**SCO1706 – Aldehyde dehydrogenase, Streptomyces coelicolor**

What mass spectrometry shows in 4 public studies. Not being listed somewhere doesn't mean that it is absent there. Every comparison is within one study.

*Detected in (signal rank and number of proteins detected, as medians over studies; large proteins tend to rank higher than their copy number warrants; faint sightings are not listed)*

- cultured cells: #400 of 1900 (3 studies, 220 to 950)

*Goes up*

- Streptomyces coelicolor colonies grown on SFM agar | strain 2H1I vs wild type | 2.9x (n=3)
- Streptomyces coelicolor colonies grown on SFM agar | strain 9H1A vs wild type | 4.9x (n=3)